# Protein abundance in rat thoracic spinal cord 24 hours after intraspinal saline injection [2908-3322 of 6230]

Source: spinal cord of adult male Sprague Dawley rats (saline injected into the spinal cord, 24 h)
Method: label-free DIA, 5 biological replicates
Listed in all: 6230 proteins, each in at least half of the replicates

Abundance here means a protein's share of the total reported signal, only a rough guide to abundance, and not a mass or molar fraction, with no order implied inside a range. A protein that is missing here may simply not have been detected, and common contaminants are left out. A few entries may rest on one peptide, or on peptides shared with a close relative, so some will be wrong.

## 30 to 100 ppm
ArfGAP with GTPase domain, ankyrin repeat and PH domain 3 (Agap3)
Aldehyde dehydrogenase, cytosolic 1 (Aldh1a7)
Rho/Rac guanine nucleotide exchange factor 18 (Arhgef18)
Arsenite methyltransferase (As3mt)
Bcl2-like 13 (Bcl2l13)
Breakpoint cluster region protein (Bcr)
Similar to human chromosome 2 open reading frame 69 (C9h2orf69)
Calpain-8 (Capn8)
C-Maf-inducing protein (Cmip)
Cytoglobin (Cygb)
Cytochrome P450, family 46, subfamily a, polypeptide 1 (Cyp46a1)
DENN domain containing 10 (Dennd10)
G-protein-signaling modulator 1 (Gpsm1)
mitogen-activated protein kinase kinase kinase (Map3k5)
Unconventional myosin-Ic (Myo1c)
5'-nucleotidase (Nt5e)
NAD-capped RNA hydrolase NUDT12 (Nudt12)
Serine/threonine-protein phosphatase 2A 56 kDa regulatory subunit (Ppp2r5a)
PYM homolog 1, exon junction complex associated factor (Pym1)
Regulator of G-protein signaling 17 (Rgs17)
Large ribosomal subunit protein eL19 (Rpl19)
Signal peptidase complex catalytic subunit SEC11C (Sec11c)
Stonin-2 (Ston2)
Tropomyosin beta chain (Tpm2)
Twinfilin actin-binding protein 2 (Twf2)
Ubiquitin-conjugating enzyme E2 Z (Ube2z)
ubiquitinyl hydrolase 1 (Usp9y)

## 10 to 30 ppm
Aladin WD repeat nucleoporin (Aaas)
Uncharacterized protein (AABR07067339.1)
L-aminoadipate-semialdehyde dehydrogenase-phosphopantetheinyl transferase (Aasdhppt)
ATP binding cassette subfamily F member 2 (Abcf2)
Abl-interactor 2 (Abi2)
Abraxas 2, BRISC complex subunit (Abraxas2)
Acetylcholinesterase (Ache)
Actin maturation protease (Actmap)
Acireductone dioxygenase (Adi1)
Afadin (Afdn)
Arf-GAP domain and FG repeat-containing protein 1 (Agfg1)
Adenylate kinase 5 (Ak5)
A-kinase anchoring protein 17A (Akap17a)
RAC-gamma serine/threonine-protein kinase (Akt3)
Aldehyde dehydrogenase family 16 member A1 (Aldh16a1)
Delta-1-pyrroline-5-carboxylate synthase (Aldh18a1)
ALG1, chitobiosyldiphosphodolichol beta-mannosyltransferase (Alg1)
Alpha-ketoglutarate-dependent dioxygenase alkB homolog 3 (Alkbh3)
Ankyrin repeat and FYVE domain containing 1 (Ankfy1)
Ankyrin repeat domain 28 (Ankrd28)
Ankyrin repeat domain 29 (Ankrd29)
Acidic leucine-rich nuclear phosphoprotein 32 family member E (Anp32e)
Amine oxidase [copper-containing] 3 (Aoc3)
AP complex subunit sigma (Ap1s2)
AP-3 complex subunit beta (Ap3b1)
Amyloid-beta A4 precursor protein-binding family A member 3 (Apba3)
DNA repair nuclease/redox regulator APEX1 (Apex1)
MICOS complex subunit (Apool)
DCC-interacting protein 13-beta (Appl2)
Rho GTPase activating protein 21 (Arhgap21)
Rho GTPase-activating protein 35 (Arhgap35)
Rho guanine nucleotide exchange factor 2 (Arhgef2)
Rho guanine nucleotide exchange factor 6 (Arhgef6)
ADP-ribosylation factor-like protein 1 (Arl1)
Armadillo repeat-containing protein 10 (Armc10)
Actin-related protein 2/3 complex subunit 1B (Arpc1b)
Beta-arrestin-1 (Arrb1)
Beta-arrestin-2 (Arrb2)
Acetylserotonin O-methyltransferase-like (Asmtl)
ASPSCR1 tether for SLC2A4, UBX domain containing (Aspscr1)
Cysteine protease ATG4B (Atg4b)
Ubiquitin-like modifier-activating enzyme ATG7 (Atg7)
V-type proton ATPase subunit G (Atp6v1g1)
Barrier-to-autointegration factor (Banf1)
Branched-chain-amino-acid aminotransferase, mitochondrial (Bcat2)
Bcl-2-like protein 2 (Bcl2l2)
Baculoviral IAP repeat-containing 6 (Birc6)
Bridge-like lipid transfer protein family member 1 (Bltp1)
Bridge-like lipid transfer protein family member 3B (Bltp3b)
Phosphoglycerate mutase (Bpgm)
Golgi-resident adenosine 3',5'-bisphosphate 3'-phosphatase (Bpnt2)
Serine/threonine-protein kinase BRSK2 (Brsk2)
Transcription factor BTF3 (Btf3l6)
Transcription factor BTF3 (Btf3l7)
Carbonic anhydrase 4 (Ca4)
Calcium binding protein 39-like (Cab39l)
Voltage-dependent calcium channel subunit alpha-2/delta-2 (Cacna2d2)
Calcium-binding and coiled-coil domain-containing protein 1 (Calcoco1)
Calcitonin gene-related peptide type 1 receptor (Calcrl)
Capping protein regulator and myosin 1 linker 1 (Carmil1)
Carnosine synthase 1 (Carns1)
Cytosolic arginine sensor for mTORC1 subunit 2 (Castor2)
Mitochondrial potassium channel (Ccdc51)
Cyclin Y (Ccny)
CDK5 regulatory subunit-associated protein 3 (Cdk5rap3)
Choline/ethanolamine kinase (Chkb)
ATP-dependent Clp protease proteolytic subunit (Clpp)
ATP-dependent clpX-like chaperone, mitochondrial (Clpx)
N-acylneuraminate cytidylyltransferase (Cmas)
Cytochrome c oxidase assembly factor 7 (Coa7)
Coatomer subunit epsilon (Cope)
Coatomer subunit gamma-2 (Copg2)
Atypical kinase COQ8B, mitochondrial (Coq8b)
Coronin (Coro2a)
Cytoplasmic polyadenylation element binding protein 3 (Cpeb3)
Capping protein inhibiting regulator of actin dynamics (Cracd)
CREB-regulated transcription coactivator 1 (Crtc1)
C-terminal-binding protein 2 (Ctbp2)
Carboxypeptidase (Ctsa)
NADH-cytochrome b5 reductase 2 (Cyb5r2)
Ubiquitin carboxyl-terminal hydrolase CYLD (Cyld)
Lanosterol 14-alpha demethylase (Cyp51a1)
25-hydroxycholesterol 7-alpha-hydroxylase (Cyp7b1)
Serine/threonine-protein kinase DCLK1 (Dclk1)
DNA damage inducible 1 homolog 2 (Ddi2)
Desmin (Des)
Deoxyguanosine kinase (Dguok)
2-oxoadipate dehydrogenase complex component E1 (Dhtkd1)
DIS3-like exonuclease 2 (Dis3l2)
H/ACA ribonucleoprotein complex subunit DKC1 (Dkc1)
DnaJ homolog subfamily C member 10 (Dnajc10)
Dolichol-phosphate mannosyltransferase subunit 1 (Dpm1)
Dynein light chain 1, cytoplasmic (Dynll1)
endothelin-converting enzyme 1 (Ece2)
Eukaryotic translation elongation factor 1 epsilon 1 (Eef1e1)
EFR3 homolog B (Efr3b)
Eukaryotic translation initiation factor 4C (Eif1ax)
Translation initiation factor eIF2B subunit beta (Eif2b2)
Eukaryotic translation initiation factor 3 subunit I (Eif3i)
Eukaryotic translation initiation factor 3 subunit K (Eif3k)
Eukaryotic translation initiation factor 3 subunit L (Eif3l)
Eukaryotic translation initiation factor 5A (Eif5a2)
Eukaryotic translation initiation factor 5B (Eif5b)
EARP and GARP complex-interacting protein 1 (Eipr1)
ELAV-like protein 2 (Elavl2)
ER membrane protein complex subunit 3 (Emc3)
EMAP like 3 (Eml3)
ENAH, actin regulator (Enah)
Ectonucleotide pyrophosphatase/phosphodiesterase family member 5 (Enpp5)
NADH dehydrogenase [ubiquinone] 1 alpha subcomplex subunit 13 (ENSRNOG00000062386)
Tubulin alpha chain (ENSRNOG00000070725)
Ectonucleoside triphosphate diphosphohydrolase 2 (Entpd2)
Ectonucleoside triphosphate diphosphohydrolase 3 (Entpd3)
Endoplasmic reticulum-Golgi intermediate compartment protein (Ergic1)
Endoplasmic reticulum lectin (Erlec1)
EWS RNA-binding protein 1 (Ewsr1)
Exocyst complex component 5 (Exoc5)
Exosome component 6 (Exosc6)
Acyl-CoA (8-3)-desaturase (Fads1)
Family with sequence similarity 120 member B (Fam120b)
Protein FAM136A (Fam136a)
Family with sequence similarity 98, member C (Fam98c)
Fatty acyl-CoA reductase 1 (Far1)
F-box/LRR-repeat protein 15 (Fbxl15)
F-box only protein 7 (Fbxo7)
NADPH:adrenodoxin oxidoreductase, mitochondrial (Fdxr)
Tyrosine-protein kinase Fer (Fer)
Fetuin-B (Fetub)
Fibroblast growth factor 12 (Fgf12)
Fibroblast growth factor receptor (Fgfr3)
Far upstream element-binding protein 1 (Fubp1)
Far upstream element binding protein 3 (Fubp3)
FUN14 domain-containing protein 2 (Fundc2)
Frataxin, mitochondrial (Fxn)
Gamma-aminobutyric acid type B receptor subunit 2 (Gabbr2)
Glutamate decarboxylase 1 (Gad1)
Large ribosomal subunit protein mL64 (Gadd45gip1)
Glucosylceramidase (Gba1)
Non-lysosomal glucosylceramidase (Gba2)
Vitamin D-binding protein (Gc)
Grancalcin (Gca)
GDNF family receptor alpha-2 (Gfra2)
Gamma-glutamylaminecyclotransferase (Ggact)
Growth hormone-inducible transmembrane protein (Ghitm)
PDZ domain-containing protein GIPC1 (Gipc1)
Glycine receptor subunit beta (Glrb)
Glutaminase liver isoform, mitochondrial (Gls2)
Cytokine-like nuclear factor N-PAC (Glyr1)
GDP-mannose pyrophosphorylase B (Gmppb)
Guanine nucleotide-binding protein subunit alpha-11 (Gna11)
Guanine nucleotide-binding protein G(I)/G(S)/G(O) subunit gamma-7 (Gng7)
Golgin subfamily A member 2 (Golga2)
Glutamate receptor ionotropic, NMDA 1 (Grin1)
Beta-adrenergic receptor kinase 1 (Grk2)
Glutathione S-transferase Mu 4 (Gstm4)
Guanosine-3',5'-bis(diphosphate) 3'-pyrophosphohydrolase MESH1 (Hddc3)
Hepatoma-derived growth factor-related protein 3 (Hdgfl3)
HEAT repeat containing 5B (Heatr5b)
Heme-binding protein 1 (Hebp1)
HECT-type E3 ubiquitin transferase (Herc2)
Beta-hexosaminidase subunit alpha (Hexa)
HIG1 domain family member 1A, mitochondrial (Higd1a)
High mobility group protein B2 (Hmgb2)
Insulin-like growth factor 2 receptor (Igf2r)
IgLON family member 5 (Iglon5)
Interferon gamma induced GTPase (Igtp)
2-hydroxyacyl-CoA lyase 2 (Ilvbl)
Inverted formin 2 (Inf2)
Insulin receptor (Insr)
Integrin beta-4 (Itgb4)
Tyrosine-protein kinase (Jak1)
ubiquitinyl hydrolase 1 (Josd2)
Voltage-gated potassium channel KCNC1 (Kcnc1)
Potassium channel tetramerization domain containing 16 (Kctd16)
Lysine-specific histone demethylase (Kdm1a)
Kallikrein related-peptidase 6 (Klk6)
Importin subunit alpha-5 (Kpna1)
Karyopherin subunit alpha 4 (Kpna4)
Keratin, type II cytoskeletal 8 (Krt8)
Kinase suppressor of ras 1 (Ksr1)
Laminin subunit alpha 1 (Lama1)
Laminin subunit beta 1 (Lamb1)
Lysosome-associated membrane glycoprotein 2 (Lamp2)
Ragulator complex protein LAMTOR1 (Lamtor1)
Legumain (Lgmn)
LIM domain kinase 1 (Limk1)
Leishmanolysin-like peptidase (Lmln)
Leucyl-cystinyl aminopeptidase (Lnpep)
U6 snRNA-associated Sm-like protein LSm3 (Lsm3)
LYR motif-containing protein 9 (Lyrm9)
Leucine zipper transcription factor-like protein 1 (Lztfl1)
Alpha-mannosidase 2C1 (Man2c1)
T-kininogen 1 (Map1)
Microtubule-associated protein 1S (Map1s)
Dual specificity mitogen-activated protein kinase kinase 2 (Map2k2)
Matrilin 4 (Matn4)
Mitochondrial antiviral-signaling protein (Mavs)
Muscleblind-like protein 1 (Mbnl1)
Multiple epidermal growth factor-like domains protein 6 (Megf6)
Protein MEMO1 (Memo1)
Methionine aminopeptidase 2 (Metap2)
Mitochondrial dynamics protein MID51 (Mief1)
Mitoguardin 1 (Miga1)
Mitoguardin 2 (Miga2)
Multiple PDZ domain protein (Mpdz)
Myosin phosphatase Rho-interacting protein (Mprip)
Mitochondrial ribosomal protein S30 (Mrps30)
Mitochondrial ribosomal protein S9 (Mrps9)
Metastasis associated 1 family, member 2 (Mta2)
Methionine synthase (Mtr)
MTSS I-BAR domain containing 2 (Mtss2)
Myeloid-associated differentiation marker (Myadm)
NEDD8-activating enzyme E1 regulatory subunit (Nae1)
N-acylneuraminate-9-phosphatase (Nanp)
Nuclear autoantigenic sperm protein (Nasp)
N-acetylaspartate synthetase (Nat8l)
ATP-dependent (S)-NAD(P)H-hydrate dehydratase (Naxd)
NADH dehydrogenase [ubiquinone] 1 beta subcomplex subunit 4 (Ndufb4l4)
Adaptin ear-binding coat-associated protein 2 (Necap2)
Nidogen-1 (Nid1)
Nucleolar protein 3 (Nol3)
Nuclear protein localization protein 4 homolog (Nploc4)
Nuclear receptor binding protein 2 (Nrbp2)
Neurexin-1 (Nrxn1)
5-cytosine rRNA methyltransferase NSUN4 (Nsun4)
5', 3'-nucleotidase, cytosolic (Nt5c)
Nucleoside-triphosphatase, cancer-related (Ntpcr)
NudC domain-containing protein 2 (Nudcd2)
NudC domain containing 3 (Nudcd3)
Olfactomedin-like protein 3 (Olfml3)
Serine/threonine-protein kinase PAK 3 (Pak3)
4'-phosphopantetheine phosphatase (Pank4)
Alpha-parvin (Parva)
PCI domain-containing protein 2 (Pcid2)
Peptide deformylase (Pdf)
3-phosphoinositide-dependent protein kinase 1 (Pdpk1)
Sister chromatid cohesion protein PDS5 homolog A (Pds5a)
Pyridoxal kinase (Pdxkl1)
Peroxisomal membrane protein PEX14 (Pex14)
Phosphoglucomutase 2-like 1 (Pgm2l1)
CDP-diacylglycerol--glycerol-3-phosphate 3-phosphatidyltransferase (Pgs1)
Phosphoethanolamine/phosphocholine phosphatase 1 (Phospho1)
PIH1 domain-containing protein 1 (Pih1d1)
Phosphatidylinositol 4,5-bisphosphate 3-kinase catalytic subunit beta isoform (Pik3cb)
Membrane-associated phosphatidylinositol transfer protein 1 (Pitpnm1)
Putative phospholipase B-like 2 (Plbd2)
Phosphoinositide phospholipase C (Plcd3)
Perilipin 4 (Plin4)
Protein phosphatase 1G (Ppm1g)
Amine oxidase (Ppox)
Protein phosphatase 1, regulatory (Inhibitor) subunit 8 (Ppp1r8)
Serine/threonine-protein phosphatase 2A 56 kDa regulatory subunit (Ppp2r5c)
Protein phosphatase 4, regulatory subunit 4 (Ppp4r4)
5'-AMP-activated protein kinase subunit gamma-1 (Prkag1)
Pre-mRNA splicing tri-snRNP complex factor 4 (Prpf4)
Phosphoribosyl pyrophosphate synthase-associated protein 1 (Prpsap1)
Proline-rich transmembrane protein 2 (Prrt2)
Pleckstrin and Sec7 domain containing 3 (Psd3)
Proteasome subunit beta type-9 (Psmb9)
Proteasome inhibitor PI31 subunit (Psmf1)
Paraspeckle component 1 (Pspc1)
Polypyrimidine tract-binding protein 2 (Ptbp2)
Prostaglandin G/H synthase 1 (Ptgs1)
Phosphatidylglycerophosphatase and protein-tyrosine phosphatase 1 (Ptpmt1)
peptidyl-tRNA hydrolase (Ptrh2)
Nicotinate-nucleotide pyrophosphorylase [carboxylating] (Qprt)
Rab3 GTPase-activating protein non-catalytic subunit (Rab3gap2)
RAB guanine nucleotide exchange factor 1 (Rabgef1)
RAD21 cohesin complex component (Rad21)
RAN binding protein 6 (Ranbp6)
Ras-related protein Rap-2b (Rap2b)
Ras GTPase-activating protein 3 (Rasa3)
Regulator of chromosome condensation 1 (Rcc1)
Reticulocalbin-3 (Rcn3)
Proto-oncogene tyrosine-protein kinase receptor Ret (Ret)
Fam134c protein (Retreg3)
All-trans-retinol 13,14-reductase (Retsat)
riboflavin kinase (Rfk-ps3)
RILP-like protein 1 (Rilpl1)
Regulator of microtubule dynamics protein 3 (Rmdn3)
cullin-RING-type E3 NEDD8 transferase (Rnf7)
Ro60, Y RNA binding protein (Ro60)
Rho-associated protein kinase 1 (Rock1)
Large ribosomal subunit protein uL16 (Rpl10)
Large ribosomal subunit protein uL22 (Rpl17)
Large ribosomal subunit protein eL34 (Rpl34)
Ab2-073 (Rpl7-ps3)
Small ribosomal subunit protein eS24 (Rps24)
Ribosomal protein S6 kinase alpha-1 (Rps6ka1)
Regulatory associated protein of MTOR, complex 1 (Rptor)
Ras-related GTP-binding protein (Rragc)
Rhotekin (Rtkn)
Sterile alpha motif domain containing 9 like (Samd9l)
SANT and BTB domain regulator of class switch recombination (Sanbr)
Lysosome membrane protein 2 (Scarb2)
Acyl-CoA desaturase 1 (Scd1)
Sec1 family domain-containing protein 1 (Scfd1)
Sodium channel regulatory subunit beta-2 (Scn2b)
Retinoid-inducible serine carboxypeptidase (Scpep1)
Syntenin-1 (Sdcbp)
Stromal cell derived factor 2 (Sdf2)
Short chain dehydrogenase/reductase family 39U, member 1 (Sdr39u1)
Serine dehydratase-like (Sdsl)
SEC23 interacting protein (Sec23ip)
Selenoprotein I (Selenoi)
Selenoprotein M (Selenom)
Semaphorin 4D (Sema4d)
Protein SERAC1 (Serac1)
Serine incorporator 5 (Serinc5)
Serine protease inhibitor A3L (Serpina3l)
Glia-derived nexin (Serpine2)
Actin-histidine N-methyltransferase (Setd3)
Splicing factor 1 (Sf1)
Endophilin-A3 (Sh3gl3)
Proline rich membrane protein (Shisa4)
Protein Shroom2 (Shroom2)
Sialate O-acetylesterase (Siae)
Vesicular glutamate transporter 1 (Slc17a7)
Sodium-dependent phosphate transporter 1 (Slc20a1)
Sodium/potassium/calcium exchanger 2 (Slc24a2)
Solute carrier family 25 member 23 (Slc25a23)
Probable proton-coupled zinc antiporter SLC30A3 (Slc30a3)
Solute carrier family 5 member 3 (Slc5a3)
Solute carrier family 7 member 11 (Slc7a11)
Large neutral amino acids transporter small subunit 1 (Slc7a5)
Sodium/hydrogen exchanger 6 (Slc9a6)
Structural maintenance of chromosomes protein 3 (Smc3)
Spermine synthase, pseudogene 2 (Sms)
Protein-lysine N-trimethyltransferase SMYD5 (Smyd5)
Synaptosomal-associated protein 23 (Snap23)
Small nuclear ribonucleoprotein U5 subunit 40 (Snrnp40)
Small nuclear ribonucleoprotein Sm D1 (Snrpd1)
Small nuclear ribonucleoprotein Sm D2 (Snrpd2)
Syntrophin, beta 1 (Sntb1)
Sorting nexin-17 (Snx17)
Sorting nexin 4 (Snx4)
Sortilin-related VPS10 domain containing receptor 2 (Sorcs2)
Signal peptidase complex subunit 3 (Spcs3)
SPARC/osteonectin, cwcv and kazal like domains proteoglycan 2 (Spock2)
Spectrin beta chain (Sptb)
Squalene monooxygenase (Sqle)
Steroid receptor RNA activator 1 (Sra1)
STAM-binding protein (Stambp)
StAR-related lipid transfer domain containing 10 (Stard10)
Stromal interaction molecule 1 (Stim1)
Striatin-3 (Strn3)
Syntaxin-5 (Stx5)
Transcription elongation factor SPT5 (Supt5h)
Synaptotagmin-7 (Syt7)
Serine/threonine-protein kinase TAO1 (Taok1)
Transmembrane anterior posterior transformation 1 (Tapt1)
TBC1 domain family, member 15 (Tbc1d15)
Tubulin-specific chaperone D (Tbcd)
TANK-binding kinase 1 (Tbk1)
Tudor and KH domain containing (Tdrkh)
Threonine synthase-like 1 (Thnsl1)
TIP41-like protein (Tiprl)
Transmembrane 9 superfamily member 2 (Tm9sf2)
Transmembrane emp24 domain-containing protein 7 (Tmed7)
Transmembrane protein 163 (Tmem163)
Transmembrane protein 205 (Tmem205)
protein disulfide-isomerase (Tmx3)
TOM1-like protein 1 (Tom1l1)
Trafficking protein particle complex subunit 5 (Trappc5)
Transcription intermediary factor 1-beta (Trim28)
tRNA methyltransferase 10 homolog C (Trmt10c)
Elongation factor Ts, mitochondrial (Tsfm)
Tetraspanin (Tspan8)
Tetratricopeptide repeat protein 9C (Ttc9c)
Ubiquitin-like modifier-activating enzyme 5 (Uba5)
NEDD8-conjugating enzyme UBE2F (Ube2f)
Ubiquitin-conjugating enzyme E2 G1 (Ube2g1)
Ubiquitin-like protein 4A (Ubl4a)
UBX domain-containing protein 1 (Ubxn1)
UBX domain-containing protein 4 (Ubxn4)
Ubiquitin-fold modifier 1 (Ufm1)
UPF1, RNA helicase and ATPase (Upf1)
ubiquitinyl hydrolase 1 (Usp32)
Protein VAC14 homolog (Vac14)
Vesicle-associated membrane protein 7 (Vamp7)
Vacuolar protein sorting-associated protein 28 homolog (Vps28)
VPS35 endosomal protein-sorting factor-like (Vps35l)
Vacuolar protein sorting-associated protein 51 homolog (Vps51)
Vesicle transport through interaction with t-SNAREs homolog 1B (Vti1b)
WD repeat-containing protein 44 (Wdr44)
tRNA (34-2'-O)-methyltransferase regulator WDR6 (Wdr6)
WD repeat-containing protein 81 (Wdr81)
Zinc finger C2HC domain-containing protein 1A (Zc2hc1a)